PIP2 38:4

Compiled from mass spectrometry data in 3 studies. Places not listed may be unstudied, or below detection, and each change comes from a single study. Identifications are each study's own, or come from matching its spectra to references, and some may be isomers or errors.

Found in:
- A549-ACE2 cells (Homo sapiens) | 1 study
- macrophages (Mus musculus) | 1 study
- cerebral cortex (Mus musculus) | 1 study
- embryonic brain hemisphere (Mus musculus) | 1 study

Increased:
- embryonic brain cortex of C57BL/6N mice | E13.5 vs E12.5, Mboat7 heterozygous | 2x (n=3)

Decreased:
- embryonic brain cortex of C57BL/6N mice | Mboat7 knockout vs heterozygous, at E11.5 | 1.8x (n=3)
- embryonic brain cortex of C57BL/6N mice | Mboat7 knockout vs heterozygous, at E12.5 | 3x (n=3)
- embryonic brain cortex of C57BL/6N mice | neural-specific (Sox1-Cre) Mboat7 knockout vs Sox1-Cre heterozygous, at E12.5 | 2.1x (n=4)
- embryonic brain cortex of C57BL/6N mice | Mboat7 knockout vs heterozygous, at E13.5 | 2.4x (n=6)
- embryonic brain cortex of C57BL/6N mice | neural-specific (Sox1-Cre) Mboat7 knockout vs Sox1-Cre heterozygous, at E13.5 | 2x (n=3)